**Glycine max LOC100306646 40S ribosomal protein S18**

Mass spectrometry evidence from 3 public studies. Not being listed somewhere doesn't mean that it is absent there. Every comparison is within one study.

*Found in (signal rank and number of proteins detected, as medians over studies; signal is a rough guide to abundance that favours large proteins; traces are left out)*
- alternative protein food | #140 of 4300 (1 study)
- root | #780 of 5500 (1 study)

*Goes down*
- low phosphate vs high phosphate — first trifoliate leaves of soybean (Williams 82) seedlings grown hydroponically — 1.6-fold (n=3)